**CSNK1A1 (Protein kinase domain-containing protein) in Macaca fascicularis**

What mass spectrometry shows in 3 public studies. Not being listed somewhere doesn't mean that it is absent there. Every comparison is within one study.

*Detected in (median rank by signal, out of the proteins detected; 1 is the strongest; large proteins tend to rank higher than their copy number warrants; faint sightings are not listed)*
- sperm — rank 720 of 1500 (1 study)
- liver — rank 2500 of 4300 (1 study)
- cerebral cortex — rank 3400 of 5300 (1 study)